**Drosophila melanogaster LD29830p (Srp54)**

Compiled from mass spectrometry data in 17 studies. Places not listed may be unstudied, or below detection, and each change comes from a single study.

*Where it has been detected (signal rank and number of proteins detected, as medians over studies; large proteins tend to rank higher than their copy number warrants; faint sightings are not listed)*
• S2R+ cells; #1500 of 4200 (1 study)
• head; #1700 of 5300 (3 studies, 1300 to 2200)
• S2 cells (Drosophila melanogaster with Cricket paralysis virus); #880 of 1400 (1 study)
• S2 cells; #910 of 1400 (1 study)
• larva; #2100 of 5100 (2 studies, 1900 to 2200)
• prepupa; #3100 of 6900 (1 study)

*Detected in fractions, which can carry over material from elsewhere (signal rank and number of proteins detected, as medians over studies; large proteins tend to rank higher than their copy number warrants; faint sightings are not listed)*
• embryo, nucleus; #220 of 3600 (1 study)
• L2-4 cells, final pellet; #510 of 3300 (1 study)
• embryo, nuclear matrix; #360 of 1300 (1 study)

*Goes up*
• P. entomophila infection (6 h) vs uninfected [dissected guts of adult male Drosophila melanogaster]: 1.5x (n=5)
• P. entomophila infection (16 h) vs uninfected [dissected guts of adult male Drosophila melanogaster]: 1.6x (n=5)
• P. entomophila infection (16 h) vs uninfected [dissected guts of adult female Drosophila melanogaster]: 1.7x (n=5)
• lgl mutant vs wild type, at 18 h [heads of adult Drosophila melanogaster]: 2x (n=3)
• salm knockdown vs wild type [indirect flight muscles of adult Drosophila melanogaster]: 2.1x (n=2)
• 0 h RPF vs -4 h RPF [midguts of w1118 Drosophila melanogaster animals]: 1.9x (n=4)

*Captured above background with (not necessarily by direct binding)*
• meta-loop anchor L34_A39 DNA vs control DNA pull-down [DNA pull-downs of in vitro assembled chromatin from Drosophila melanogaster embryo extract incubated with adult head nuclear extract]: 2.1x (n=3)
• formaldehyde crosslinked vs non-crosslinked [oligo-dT polyA+ RNA pull-downs from Drosophila S2 cells]: 9x (n=3)
• poly(I:C) vs poly(C) [nucleic acid affinity pull-downs from lysates of Drosophila melanogaster S2 cells]: 4.2x (n=4)